**Plasmodium falciparum PF3D7_0218400 ATP-dependent RNA helicase DDX47, putative**

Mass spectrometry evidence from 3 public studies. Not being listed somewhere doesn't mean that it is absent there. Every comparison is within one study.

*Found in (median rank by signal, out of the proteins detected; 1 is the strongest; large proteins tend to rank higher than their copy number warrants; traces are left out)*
gametocytes — rank 1700 of 4300 (1 study)
cultured cells — rank 2100 of 3800 (2 studies, 1300 to 2800)
asexual blood stage (Plasmodium falciparum with Homo sapiens) — rank 3300 of 5900 (1 study)

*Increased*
Plasmodium falciparum parasites in cultured human red blood cells, whole cell lysate | GID2 knockout vs wild type | 1.7-fold (n=5)